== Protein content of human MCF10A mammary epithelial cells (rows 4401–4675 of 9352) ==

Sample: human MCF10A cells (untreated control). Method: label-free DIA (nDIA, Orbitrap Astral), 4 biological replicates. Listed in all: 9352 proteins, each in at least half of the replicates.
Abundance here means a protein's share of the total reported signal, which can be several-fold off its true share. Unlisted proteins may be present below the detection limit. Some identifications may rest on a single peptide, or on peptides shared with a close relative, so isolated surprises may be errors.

{"Gene": "WTAP", "Accession": "Q15007", "Amount (ppm)": 20, "Detected in": "4/4"}
{"Gene": "TMEM106B", "Accession": "Q9NUM4", "Amount (ppm)": 20, "Detected in": "4/4"}
{"Gene": "DDX55", "Accession": "Q8NHQ9", "Amount (ppm)": 20, "Detected in": "4/4"}
{"Gene": "HAX1", "Accession": "O00165", "Amount (ppm)": 20, "Detected in": "4/4"}
{"Gene": "XAB2", "Accession": "Q9HCS7", "Amount (ppm)": 20, "Detected in": "4/4"}
{"Gene": "KLK7", "Accession": "P49862", "Amount (ppm)": 20, "Detected in": "4/4"}
{"Gene": "NME7", "Accession": "Q9Y5B8", "Amount (ppm)": 20, "Detected in": "4/4"}
{"Gene": "PANK4", "Accession": "Q9NVE7", "Amount (ppm)": 20, "Detected in": "4/4"}
{"Gene": "SYNJ2", "Accession": "O15056", "Amount (ppm)": 20, "Detected in": "4/4"}
{"Gene": "GOSR1", "Accession": "O95249", "Amount (ppm)": 20, "Detected in": "4/4"}
{"Gene": "ARB2A", "Accession": "Q8WUF8", "Amount (ppm)": 20, "Detected in": "4/4"}
{"Gene": "OPA3", "Accession": "Q9H6K4", "Amount (ppm)": 20, "Detected in": "4/4"}
{"Gene": "BTAF1", "Accession": "O14981", "Amount (ppm)": 20, "Detected in": "4/4"}
{"Gene": "GPS2", "Accession": "Q13227", "Amount (ppm)": 20, "Detected in": "4/4"}
{"Gene": "SIPA1L3", "Accession": "O60292", "Amount (ppm)": 20, "Detected in": "4/4"}
{"Gene": "TRADD", "Accession": "Q15628", "Amount (ppm)": 20, "Detected in": "4/4"}
{"Gene": "IL1A", "Accession": "P01583", "Amount (ppm)": 20, "Detected in": "4/4"}
{"Gene": "PIP4P1", "Accession": "Q86T03", "Amount (ppm)": 20, "Detected in": "4/4"}
{"Gene": "POP7", "Accession": "O75817", "Amount (ppm)": 20, "Detected in": "4/4"}
{"Gene": "LTN1", "Accession": "O94822", "Amount (ppm)": 20, "Detected in": "4/4"}
{"Gene": "MED12", "Accession": "Q93074", "Amount (ppm)": 20, "Detected in": "4/4"}
{"Gene": "CCDC9", "Accession": "Q9Y3X0", "Amount (ppm)": 20, "Detected in": "4/4"}
{"Gene": "CLN6", "Accession": "Q9NWW5", "Amount (ppm)": 20, "Detected in": "4/4"}
{"Gene": "KIAA1671", "Accession": "Q9BY89", "Amount (ppm)": 20, "Detected in": "4/4"}
{"Gene": "POLR1F", "Accession": "Q3B726", "Amount (ppm)": 20, "Detected in": "4/4"}
{"Gene": "ADO", "Accession": "Q96SZ5", "Amount (ppm)": 20, "Detected in": "4/4"}
{"Gene": "MEA1", "Accession": "Q16626", "Amount (ppm)": 20, "Detected in": "4/4"}
{"Gene": "SLC67A1", "Accession": "Q96BI1", "Amount (ppm)": 20, "Detected in": "4/4"}
{"Gene": "MOB3C", "Accession": "Q70IA8", "Amount (ppm)": 20, "Detected in": "3/4"}
{"Gene": "PTPN9", "Accession": "P43378", "Amount (ppm)": 20, "Detected in": "4/4"}
{"Gene": "MOB4", "Accession": "Q9Y3A3", "Amount (ppm)": 20, "Detected in": "4/4"}
{"Gene": "AAGAB", "Accession": "Q6PD74", "Amount (ppm)": 20, "Detected in": "4/4"}
{"Gene": "TRMT61A", "Accession": "Q96FX7", "Amount (ppm)": 20, "Detected in": "4/4"}
{"Gene": "ALG13", "Accession": "Q9NP73", "Amount (ppm)": 20, "Detected in": "4/4"}
{"Gene": "PHF23", "Accession": "Q9BUL5", "Amount (ppm)": 20, "Detected in": "4/4"}
{"Gene": "TUBGCP4", "Accession": "Q9UGJ1", "Amount (ppm)": 20, "Detected in": "4/4"}
{"Gene": "TAF9", "Accession": "Q16594", "Amount (ppm)": 20, "Detected in": "4/4"}
{"Gene": "THOC7", "Accession": "Q6I9Y2", "Amount (ppm)": 20, "Detected in": "4/4"}
{"Gene": "SMAP2", "Accession": "Q8WU79", "Amount (ppm)": 20, "Detected in": "4/4"}
{"Gene": "GDAP2", "Accession": "Q9NXN4", "Amount (ppm)": 20, "Detected in": "4/4"}
{"Gene": "SPRR2A", "Accession": "P35326", "Amount (ppm)": 20, "Detected in": "4/4"}
{"Gene": "COMMD9", "Accession": "Q9P000", "Amount (ppm)": 20, "Detected in": "4/4"}
{"Gene": "GLE1", "Accession": "Q53GS7", "Amount (ppm)": 20, "Detected in": "4/4"}
{"Gene": "PLXNA1", "Accession": "Q9UIW2", "Amount (ppm)": 20, "Detected in": "4/4"}
{"Gene": "SUZ12", "Accession": "Q15022", "Amount (ppm)": 20, "Detected in": "4/4"}
{"Gene": "RUFY2", "Accession": "Q8WXA3", "Amount (ppm)": 20, "Detected in": "4/4"}
{"Gene": "ELOA", "Accession": "Q14241", "Amount (ppm)": 20, "Detected in": "4/4"}
{"Gene": "RBCK1", "Accession": "Q9BYM8", "Amount (ppm)": 20, "Detected in": "4/4"}
{"Gene": "SCRN2", "Accession": "Q96FV2", "Amount (ppm)": 20, "Detected in": "4/4"}
{"Gene": "RIOX2", "Accession": "Q8IUF8", "Amount (ppm)": 20, "Detected in": "4/4"}
{"Gene": "ASAP2", "Accession": "O43150", "Amount (ppm)": 20, "Detected in": "4/4"}
{"Gene": "IVNS1ABP", "Accession": "Q9Y6Y0", "Amount (ppm)": 20, "Detected in": "4/4"}
{"Gene": "NMRAL1", "Accession": "Q9HBL8", "Amount (ppm)": 20, "Detected in": "4/4"}
{"Gene": "ABT1", "Accession": "Q9ULW3", "Amount (ppm)": 20, "Detected in": "4/4"}
{"Gene": "PIEZO1", "Accession": "Q92508", "Amount (ppm)": 20, "Detected in": "4/4"}
{"Gene": "SLC27A3", "Accession": "Q5K4L6", "Amount (ppm)": 20, "Detected in": "4/4"}
{"Gene": "MRFAP1", "Accession": "Q9Y605", "Amount (ppm)": 20, "Detected in": "4/4"}
{"Gene": "HELZ", "Accession": "P42694", "Amount (ppm)": 20, "Detected in": "4/4"}
{"Gene": "TMBIM6", "Accession": "P55061", "Amount (ppm)": 20, "Detected in": "4/4"}
{"Gene": "PCF11", "Accession": "O94913", "Amount (ppm)": 20, "Detected in": "4/4"}
{"Gene": "RPP38", "Accession": "P78345", "Amount (ppm)": 20, "Detected in": "4/4"}
{"Gene": "CAB39L", "Accession": "Q9H9S4", "Amount (ppm)": 20, "Detected in": "4/4"}
{"Gene": "NT5C3B", "Accession": "Q969T7", "Amount (ppm)": 20, "Detected in": "4/4"}
{"Gene": "ATP5MC2", "Accession": "Q06055", "Amount (ppm)": 20, "Detected in": "4/4"}
{"Gene": "ZZEF1", "Accession": "O43149", "Amount (ppm)": 19, "Detected in": "4/4"}
{"Gene": "TERF2IP", "Accession": "Q9NYB0", "Amount (ppm)": 19, "Detected in": "4/4"}
{"Gene": "TCIRG1", "Accession": "Q13488", "Amount (ppm)": 19, "Detected in": "4/4"}
{"Gene": "CREBBP", "Accession": "Q92793", "Amount (ppm)": 19, "Detected in": "4/4"}
{"Gene": "NDUFAF1", "Accession": "Q9Y375", "Amount (ppm)": 19, "Detected in": "4/4"}
{"Gene": "RXRB", "Accession": "P28702", "Amount (ppm)": 19, "Detected in": "4/4"}
{"Gene": "GPALPP1", "Accession": "Q8IXQ4", "Amount (ppm)": 19, "Detected in": "4/4"}
{"Gene": "SEPTIN6", "Accession": "Q14141", "Amount (ppm)": 19, "Detected in": "4/4"}
{"Gene": "URB1", "Accession": "O60287", "Amount (ppm)": 19, "Detected in": "4/4"}
{"Gene": "SSR3", "Accession": "Q9UNL2", "Amount (ppm)": 19, "Detected in": "4/4"}
{"Gene": "SFT2D3", "Accession": "Q587I9", "Amount (ppm)": 19, "Detected in": "4/4"}
{"Gene": "NEPRO", "Accession": "Q6NW34", "Amount (ppm)": 19, "Detected in": "4/4"}
{"Gene": "TCEA2", "Accession": "Q15560", "Amount (ppm)": 19, "Detected in": "4/4"}
{"Gene": "FNBP1L", "Accession": "Q5T0N5", "Amount (ppm)": 19, "Detected in": "4/4"}
{"Gene": "RICTOR", "Accession": "Q6R327", "Amount (ppm)": 19, "Detected in": "4/4"}
{"Gene": "WDR48", "Accession": "Q8TAF3", "Amount (ppm)": 19, "Detected in": "4/4"}
{"Gene": "MTR", "Accession": "Q99707", "Amount (ppm)": 19, "Detected in": "4/4"}
{"Gene": "MIOS", "Accession": "Q9NXC5", "Amount (ppm)": 19, "Detected in": "4/4"}
{"Gene": "MFGE8", "Accession": "Q08431", "Amount (ppm)": 19, "Detected in": "4/4"}
{"Gene": "FGD4", "Accession": "Q96M96", "Amount (ppm)": 19, "Detected in": "4/4"}
{"Gene": "SMARCA2", "Accession": "P51531", "Amount (ppm)": 19, "Detected in": "4/4"}
{"Gene": "ACAD8", "Accession": "Q9UKU7", "Amount (ppm)": 19, "Detected in": "4/4"}
{"Gene": "GALK2", "Accession": "Q01415", "Amount (ppm)": 19, "Detected in": "4/4"}
{"Gene": "DCLK3", "Accession": "Q9C098", "Amount (ppm)": 19, "Detected in": "4/4"}
{"Gene": "MAST4", "Accession": "O15021", "Amount (ppm)": 19, "Detected in": "4/4"}
{"Gene": "LGALS8", "Accession": "O00214", "Amount (ppm)": 19, "Detected in": "4/4"}
{"Gene": "WFS1", "Accession": "O76024", "Amount (ppm)": 19, "Detected in": "4/4"}
{"Gene": "QPCTL", "Accession": "Q9NXS2", "Amount (ppm)": 19, "Detected in": "4/4"}
{"Gene": "SRFBP1", "Accession": "Q8NEF9", "Amount (ppm)": 19, "Detected in": "4/4"}
{"Gene": "NT5DC3", "Accession": "Q86UY8", "Amount (ppm)": 19, "Detected in": "4/4"}
{"Gene": "CROCC", "Accession": "Q5TZA2", "Amount (ppm)": 19, "Detected in": "4/4"}
{"Gene": "INTS14", "Accession": "Q96SY0", "Amount (ppm)": 19, "Detected in": "4/4"}
{"Gene": "PLCH1", "Accession": "Q4KWH8", "Amount (ppm)": 19, "Detected in": "4/4"}
{"Gene": "NSMCE1", "Accession": "Q8WV22", "Amount (ppm)": 19, "Detected in": "4/4"}
{"Gene": "ZC3H4", "Accession": "Q9UPT8", "Amount (ppm)": 19, "Detected in": "4/4"}
{"Gene": "SLC25A32", "Accession": "Q9H2D1", "Amount (ppm)": 19, "Detected in": "4/4"}
{"Gene": "CCNB1", "Accession": "P14635", "Amount (ppm)": 19, "Detected in": "4/4"}
{"Gene": "THADA", "Accession": "Q6YHU6", "Amount (ppm)": 19, "Detected in": "4/4"}
{"Gene": "NLRP13", "Accession": "Q86W25", "Amount (ppm)": 19, "Detected in": "4/4"}
{"Gene": "BPHL", "Accession": "Q86WA6", "Amount (ppm)": 19, "Detected in": "4/4"}
{"Gene": "ALG3", "Accession": "Q92685", "Amount (ppm)": 19, "Detected in": "4/4"}
{"Gene": "GTF3C2", "Accession": "Q8WUA4", "Amount (ppm)": 19, "Detected in": "4/4"}
{"Gene": "ZNF687", "Accession": "Q8N1G0", "Amount (ppm)": 19, "Detected in": "4/4"}
{"Gene": "CDS2", "Accession": "O95674", "Amount (ppm)": 19, "Detected in": "4/4"}
{"Gene": "ATP2C1", "Accession": "P98194", "Amount (ppm)": 19, "Detected in": "4/4"}
{"Gene": "SLC30A9", "Accession": "Q6PML9", "Amount (ppm)": 19, "Detected in": "4/4"}
{"Gene": "TTC19", "Accession": "Q6DKK2", "Amount (ppm)": 19, "Detected in": "4/4"}
{"Gene": "CAMSAP3", "Accession": "Q9P1Y5", "Amount (ppm)": 19, "Detected in": "4/4"}
{"Gene": "SERINC5", "Accession": "Q86VE9", "Amount (ppm)": 19, "Detected in": "4/4"}
{"Gene": "SAP130", "Accession": "Q9H0E3", "Amount (ppm)": 19, "Detected in": "4/4"}
{"Gene": "TELO2", "Accession": "Q9Y4R8", "Amount (ppm)": 19, "Detected in": "4/4"}
{"Gene": "IMPA2", "Accession": "O14732", "Amount (ppm)": 19, "Detected in": "4/4"}
{"Gene": "MET", "Accession": "P08581", "Amount (ppm)": 19, "Detected in": "4/4"}
{"Gene": "TAB1", "Accession": "Q15750", "Amount (ppm)": 19, "Detected in": "4/4"}
{"Gene": "STK17A", "Accession": "Q9UEE5", "Amount (ppm)": 19, "Detected in": "4/4"}
{"Gene": "NLRX1", "Accession": "Q86UT6", "Amount (ppm)": 19, "Detected in": "4/4"}
{"Gene": "PNPLA4", "Accession": "P41247", "Amount (ppm)": 19, "Detected in": "4/4"}
{"Gene": "PARP9", "Accession": "Q8IXQ6", "Amount (ppm)": 19, "Detected in": "4/4"}
{"Gene": "OSBPL2", "Accession": "Q9H1P3", "Amount (ppm)": 19, "Detected in": "4/4"}
{"Gene": "TEAD1", "Accession": "P28347", "Amount (ppm)": 19, "Detected in": "4/4"}
{"Gene": "FUCA2", "Accession": "Q9BTY2", "Amount (ppm)": 19, "Detected in": "4/4"}
{"Gene": "NT5C", "Accession": "Q8TCD5", "Amount (ppm)": 19, "Detected in": "4/4"}
{"Gene": "TRAPPC12", "Accession": "Q8WVT3", "Amount (ppm)": 19, "Detected in": "4/4"}
{"Gene": "CEP43", "Accession": "O95684", "Amount (ppm)": 19, "Detected in": "4/4"}
{"Gene": "SRBD1", "Accession": "Q8N5C6", "Amount (ppm)": 19, "Detected in": "4/4"}
{"Gene": "TTK", "Accession": "P33981", "Amount (ppm)": 19, "Detected in": "4/4"}
{"Gene": "ATP6V0D2", "Accession": "Q8N8Y2", "Amount (ppm)": 19, "Detected in": "4/4"}
{"Gene": "ERI1", "Accession": "Q8IV48", "Amount (ppm)": 19, "Detected in": "4/4"}
{"Gene": "TMEM50A", "Accession": "O95807", "Amount (ppm)": 19, "Detected in": "4/4"}
{"Gene": "TTI1", "Accession": "O43156", "Amount (ppm)": 19, "Detected in": "4/4"}
{"Gene": "CDC123", "Accession": "O75794", "Amount (ppm)": 19, "Detected in": "4/4"}
{"Gene": "PTPRK", "Accession": "Q15262", "Amount (ppm)": 19, "Detected in": "4/4"}
{"Gene": "NFIB", "Accession": "O00712", "Amount (ppm)": 19, "Detected in": "4/4"}
{"Gene": "GOLPH3", "Accession": "Q9H4A6", "Amount (ppm)": 19, "Detected in": "4/4"}
{"Gene": "COG8", "Accession": "Q96MW5", "Amount (ppm)": 19, "Detected in": "4/4"}
{"Gene": "SRCIN1", "Accession": "Q9C0H9", "Amount (ppm)": 19, "Detected in": "4/4"}
{"Gene": "DMD", "Accession": "P11532", "Amount (ppm)": 19, "Detected in": "4/4"}
{"Gene": "ANAPC16", "Accession": "Q96DE5", "Amount (ppm)": 19, "Detected in": "4/4"}
{"Gene": "GSTZ1", "Accession": "O43708", "Amount (ppm)": 19, "Detected in": "4/4"}
{"Gene": "STBD1", "Accession": "O95210", "Amount (ppm)": 19, "Detected in": "4/4"}
{"Gene": "MAGEF1", "Accession": "Q9HAY2", "Amount (ppm)": 19, "Detected in": "4/4"}
{"Gene": "UBR2", "Accession": "Q8IWV8", "Amount (ppm)": 19, "Detected in": "4/4"}
{"Gene": "TOX4", "Accession": "O94842", "Amount (ppm)": 19, "Detected in": "4/4"}
{"Gene": "KIF2C", "Accession": "Q99661", "Amount (ppm)": 19, "Detected in": "4/4"}
{"Gene": "FLRT1", "Accession": "Q9NZU1", "Amount (ppm)": 19, "Detected in": "4/4"}
{"Gene": "TASOR", "Accession": "Q9UK61", "Amount (ppm)": 19, "Detected in": "4/4"}
{"Gene": "MAOB", "Accession": "P27338", "Amount (ppm)": 19, "Detected in": "4/4"}
{"Gene": "OTUD7B", "Accession": "Q6GQQ9", "Amount (ppm)": 19, "Detected in": "4/4"}
{"Gene": "PLXNA4", "Accession": "Q9HCM2", "Amount (ppm)": 19, "Detected in": "4/4"}
{"Gene": "SLC52A2", "Accession": "Q9HAB3", "Amount (ppm)": 19, "Detected in": "4/4"}
{"Gene": "TRAPPC13", "Accession": "A5PLN9", "Amount (ppm)": 19, "Detected in": "4/4"}
{"Gene": "PSME3IP1", "Accession": "Q9GZU8", "Amount (ppm)": 19, "Detected in": "4/4"}
{"Gene": "RNASEH2A", "Accession": "O75792", "Amount (ppm)": 19, "Detected in": "4/4"}
{"Gene": "RASSF5", "Accession": "Q8WWW0", "Amount (ppm)": 19, "Detected in": "4/4"}
{"Gene": "HAUS4", "Accession": "Q9H6D7", "Amount (ppm)": 19, "Detected in": "4/4"}
{"Gene": "METTL16", "Accession": "Q86W50", "Amount (ppm)": 19, "Detected in": "4/4"}
{"Gene": "PIGU", "Accession": "Q9H490", "Amount (ppm)": 19, "Detected in": "4/4"}
{"Gene": "TBC1D10A", "Accession": "Q9BXI6", "Amount (ppm)": 19, "Detected in": "4/4"}
{"Gene": "MTA1", "Accession": "Q13330", "Amount (ppm)": 19, "Detected in": "4/4"}
{"Gene": "SPAST", "Accession": "Q9UBP0", "Amount (ppm)": 19, "Detected in": "4/4"}
{"Gene": "MGAT2", "Accession": "Q10469", "Amount (ppm)": 19, "Detected in": "4/4"}
{"Gene": "EOGT", "Accession": "Q5NDL2", "Amount (ppm)": 19, "Detected in": "4/4"}
{"Gene": "PNKP", "Accession": "Q96T60", "Amount (ppm)": 19, "Detected in": "4/4"}
{"Gene": "MTM1", "Accession": "Q13496", "Amount (ppm)": 19, "Detected in": "4/4"}
{"Gene": "CENPF", "Accession": "P49454", "Amount (ppm)": 19, "Detected in": "4/4"}
{"Gene": "MTG1", "Accession": "Q9BT17", "Amount (ppm)": 19, "Detected in": "4/4"}
{"Gene": "CLDND1", "Accession": "Q9NY35", "Amount (ppm)": 18, "Detected in": "4/4"}
{"Gene": "FCF1", "Accession": "Q9Y324", "Amount (ppm)": 18, "Detected in": "4/4"}
{"Gene": "ABCC5", "Accession": "O15440", "Amount (ppm)": 18, "Detected in": "4/4"}
{"Gene": "TTC39C", "Accession": "Q8N584", "Amount (ppm)": 18, "Detected in": "4/4"}
{"Gene": "RBM33", "Accession": "Q96EV2", "Amount (ppm)": 18, "Detected in": "4/4"}
{"Gene": "CDKAL1", "Accession": "Q5VV42", "Amount (ppm)": 18, "Detected in": "4/4"}
{"Gene": "WDR81", "Accession": "Q562E7", "Amount (ppm)": 18, "Detected in": "4/4"}
{"Gene": "GMPR", "Accession": "P36959", "Amount (ppm)": 18, "Detected in": "4/4"}
{"Gene": "ECSIT", "Accession": "Q9BQ95", "Amount (ppm)": 18, "Detected in": "4/4"}
{"Gene": "VPS33B", "Accession": "Q9H267", "Amount (ppm)": 18, "Detected in": "4/4"}
{"Gene": "CCDC12", "Accession": "Q8WUD4", "Amount (ppm)": 18, "Detected in": "4/4"}
{"Gene": "KIAA1143", "Accession": "Q96AT1", "Amount (ppm)": 18, "Detected in": "4/4"}
{"Gene": "PTPRA", "Accession": "P18433", "Amount (ppm)": 18, "Detected in": "4/4"}
{"Gene": "PKP4", "Accession": "Q99569", "Amount (ppm)": 18, "Detected in": "4/4"}
{"Gene": "RNF185", "Accession": "Q96GF1", "Amount (ppm)": 18, "Detected in": "4/4"}
{"Gene": "DCUN1D4", "Accession": "Q92564", "Amount (ppm)": 18, "Detected in": "4/4"}
{"Gene": "RNF214", "Accession": "Q8ND24", "Amount (ppm)": 18, "Detected in": "4/4"}
{"Gene": "GDF15", "Accession": "Q99988", "Amount (ppm)": 18, "Detected in": "4/4"}
{"Gene": "TANC1", "Accession": "Q9C0D5", "Amount (ppm)": 18, "Detected in": "4/4"}
{"Gene": "INTS5", "Accession": "Q6P9B9", "Amount (ppm)": 18, "Detected in": "4/4"}
{"Gene": "KDELR2", "Accession": "P33947", "Amount (ppm)": 18, "Detected in": "4/4"}
{"Gene": "ZMYM4", "Accession": "Q5VZL5", "Amount (ppm)": 18, "Detected in": "4/4"}
{"Gene": "ZMYM2", "Accession": "Q9UBW7", "Amount (ppm)": 18, "Detected in": "4/4"}
{"Gene": "ZNF593", "Accession": "O00488", "Amount (ppm)": 18, "Detected in": "4/4"}
{"Gene": "TMEM167B", "Accession": "Q9NRX6", "Amount (ppm)": 18, "Detected in": "4/4"}
{"Gene": "DHX38", "Accession": "Q92620", "Amount (ppm)": 18, "Detected in": "4/4"}
{"Gene": "MORF4L1", "Accession": "Q9UBU8", "Amount (ppm)": 18, "Detected in": "4/4"}
{"Gene": "XDH", "Accession": "P47989", "Amount (ppm)": 18, "Detected in": "4/4"}
{"Gene": "ABCC4", "Accession": "O15439", "Amount (ppm)": 18, "Detected in": "4/4"}
{"Gene": "MYO9B", "Accession": "Q13459", "Amount (ppm)": 18, "Detected in": "4/4"}
{"Gene": "ARID2", "Accession": "Q68CP9", "Amount (ppm)": 18, "Detected in": "4/4"}
{"Gene": "MICAL3", "Accession": "Q7RTP6", "Amount (ppm)": 18, "Detected in": "4/4"}
{"Gene": "MLF2", "Accession": "Q15773", "Amount (ppm)": 18, "Detected in": "4/4"}
{"Gene": "AXL", "Accession": "P30530", "Amount (ppm)": 18, "Detected in": "4/4"}
{"Gene": "SMN1", "Accession": "Q16637", "Amount (ppm)": 18, "Detected in": "4/4"}
{"Gene": "CCDC90B", "Accession": "Q9GZT6", "Amount (ppm)": 18, "Detected in": "4/4"}
{"Gene": "TRAF6", "Accession": "Q9Y4K3", "Amount (ppm)": 18, "Detected in": "4/4"}
{"Gene": "BPGM", "Accession": "P07738", "Amount (ppm)": 18, "Detected in": "4/4"}
{"Gene": "RTKN", "Accession": "Q9BST9", "Amount (ppm)": 18, "Detected in": "4/4"}
{"Gene": "MALT1", "Accession": "Q9UDY8", "Amount (ppm)": 18, "Detected in": "4/4"}
{"Gene": "TERF2", "Accession": "Q15554", "Amount (ppm)": 18, "Detected in": "4/4"}
{"Gene": "RSRC1", "Accession": "Q96IZ7", "Amount (ppm)": 18, "Detected in": "4/4"}
{"Gene": "CEP250", "Accession": "Q9BV73", "Amount (ppm)": 18, "Detected in": "4/4"}
{"Gene": "ZC3HC1", "Accession": "Q86WB0", "Amount (ppm)": 18, "Detected in": "4/4"}
{"Gene": "CBX8", "Accession": "Q9HC52", "Amount (ppm)": 18, "Detected in": "4/4"}
{"Gene": "SSNA1", "Accession": "O43805", "Amount (ppm)": 18, "Detected in": "4/4"}
{"Gene": "PEX1", "Accession": "O43933", "Amount (ppm)": 18, "Detected in": "4/4"}
{"Gene": "RNF31", "Accession": "Q96EP0", "Amount (ppm)": 18, "Detected in": "4/4"}
{"Gene": "ARHGAP29", "Accession": "Q52LW3", "Amount (ppm)": 18, "Detected in": "4/4"}
{"Gene": "CLP1", "Accession": "Q92989", "Amount (ppm)": 18, "Detected in": "4/4"}
{"Gene": "ANKMY2", "Accession": "Q8IV38", "Amount (ppm)": 18, "Detected in": "4/4"}
{"Gene": "MOCS2", "Accession": "O96007", "Amount (ppm)": 18, "Detected in": "4/4"}
{"Gene": "IFI35", "Accession": "P80217", "Amount (ppm)": 18, "Detected in": "4/4"}
{"Gene": "ANKS1A", "Accession": "Q92625", "Amount (ppm)": 18, "Detected in": "4/4"}
{"Gene": "MAP4K5", "Accession": "Q9Y4K4", "Amount (ppm)": 18, "Detected in": "4/4"}
{"Gene": "INAFM2", "Accession": "P0DMQ5", "Amount (ppm)": 18, "Detected in": "4/4"}
{"Gene": "LAMA4", "Accession": "Q16363", "Amount (ppm)": 18, "Detected in": "4/4"}
{"Gene": "QSOX2", "Accession": "Q6ZRP7", "Amount (ppm)": 18, "Detected in": "4/4"}
{"Gene": "PCBD2", "Accession": "Q9H0N5", "Amount (ppm)": 18, "Detected in": "4/4"}
{"Gene": "KAT6B", "Accession": "Q8WYB5", "Amount (ppm)": 18, "Detected in": "4/4"}
{"Gene": "RUNX1", "Accession": "Q01196", "Amount (ppm)": 18, "Detected in": "4/4"}
{"Gene": "CYBC1", "Accession": "Q9BQA9", "Amount (ppm)": 18, "Detected in": "4/4"}
{"Gene": "MBNL2", "Accession": "Q5VZF2", "Amount (ppm)": 18, "Detected in": "4/4"}
{"Gene": "NCOR2", "Accession": "Q9Y618", "Amount (ppm)": 18, "Detected in": "4/4"}
{"Gene": "GUF1", "Accession": "Q8N442", "Amount (ppm)": 18, "Detected in": "4/4"}
{"Gene": "PDZD8", "Accession": "Q8NEN9", "Amount (ppm)": 18, "Detected in": "4/4"}
{"Gene": "FSAF1", "Accession": "Q8NDD1", "Amount (ppm)": 18, "Detected in": "4/4"}
{"Gene": "PHC3", "Accession": "Q8NDX5", "Amount (ppm)": 18, "Detected in": "4/4"}
{"Gene": "ZSCAN4", "Accession": "Q8NAM6", "Amount (ppm)": 18, "Detected in": "3/4"}
{"Gene": "VEZF1", "Accession": "Q14119", "Amount (ppm)": 18, "Detected in": "4/4"}
{"Gene": "OSBP2", "Accession": "Q969R2", "Amount (ppm)": 18, "Detected in": "4/4"}
{"Gene": "FAM107B", "Accession": "Q9H098", "Amount (ppm)": 18, "Detected in": "4/4"}
{"Gene": "PYHIN1", "Accession": "Q6K0P9", "Amount (ppm)": 18, "Detected in": "4/4"}
{"Gene": "EPS8", "Accession": "Q12929", "Amount (ppm)": 18, "Detected in": "4/4"}
{"Gene": "UBE2L6", "Accession": "O14933", "Amount (ppm)": 18, "Detected in": "4/4"}
{"Gene": "TMEM126B", "Accession": "Q8IUX1", "Amount (ppm)": 18, "Detected in": "4/4"}
{"Gene": "UBAC2", "Accession": "Q8NBM4", "Amount (ppm)": 18, "Detected in": "4/4"}
{"Gene": "TARBP2", "Accession": "Q15633", "Amount (ppm)": 18, "Detected in": "4/4"}
{"Gene": "RABGEF1", "Accession": "Q9UJ41", "Amount (ppm)": 18, "Detected in": "4/4"}
{"Gene": "SLU7", "Accession": "O95391", "Amount (ppm)": 18, "Detected in": "4/4"}
{"Gene": "ZC3H7A", "Accession": "Q8IWR0", "Amount (ppm)": 18, "Detected in": "4/4"}
{"Gene": "MAP1LC3B2/MAP1LC3B", "Accession": "A6NCE7", "Amount (ppm)": 18, "Detected in": "4/4"}
{"Gene": "ANKZF1", "Accession": "Q9H8Y5", "Amount (ppm)": 18, "Detected in": "4/4"}
{"Gene": "NUDT16L1", "Accession": "Q9BRJ7", "Amount (ppm)": 18, "Detected in": "4/4"}
{"Gene": "PRCC", "Accession": "Q92733", "Amount (ppm)": 18, "Detected in": "4/4"}
{"Gene": "BRWD1", "Accession": "Q9NSI6", "Amount (ppm)": 18, "Detected in": "4/4"}
{"Gene": "CWC27", "Accession": "Q6UX04", "Amount (ppm)": 18, "Detected in": "4/4"}
{"Gene": "TRIM4", "Accession": "Q9C037", "Amount (ppm)": 18, "Detected in": "4/4"}
{"Gene": "VIRMA", "Accession": "Q69YN4", "Amount (ppm)": 18, "Detected in": "4/4"}
{"Gene": "SLC26A2", "Accession": "P50443", "Amount (ppm)": 18, "Detected in": "4/4"}
{"Gene": "SIPA1L1", "Accession": "O43166", "Amount (ppm)": 18, "Detected in": "4/4"}
{"Gene": "SELENOT", "Accession": "P62341", "Amount (ppm)": 18, "Detected in": "4/4"}
{"Gene": "GTF2H3", "Accession": "Q13889", "Amount (ppm)": 18, "Detected in": "4/4"}
{"Gene": "IPO8", "Accession": "O15397", "Amount (ppm)": 18, "Detected in": "4/4"}
{"Gene": "TGFBI", "Accession": "Q15582", "Amount (ppm)": 18, "Detected in": "4/4"}
{"Gene": "CRNKL1", "Accession": "Q9BZJ0", "Amount (ppm)": 18, "Detected in": "4/4"}
{"Gene": "CHM", "Accession": "P24386", "Amount (ppm)": 18, "Detected in": "4/4"}
{"Gene": "RBMXL1", "Accession": "Q96E39", "Amount (ppm)": 18, "Detected in": "4/4"}
{"Gene": "TYMS", "Accession": "P04818", "Amount (ppm)": 18, "Detected in": "4/4"}
{"Gene": "JUNB", "Accession": "P17275", "Amount (ppm)": 18, "Detected in": "4/4"}
{"Gene": "MTFP1", "Accession": "Q9UDX5", "Amount (ppm)": 18, "Detected in": "4/4"}
{"Gene": "FITM2", "Accession": "Q8N6M3", "Amount (ppm)": 18, "Detected in": "4/4"}
{"Gene": "GOSR2", "Accession": "O14653", "Amount (ppm)": 18, "Detected in": "4/4"}
{"Gene": "GOLM2", "Accession": "Q6P4E1", "Amount (ppm)": 18, "Detected in": "4/4"}
{"Gene": "CCNA2", "Accession": "P20248", "Amount (ppm)": 18, "Detected in": "4/4"}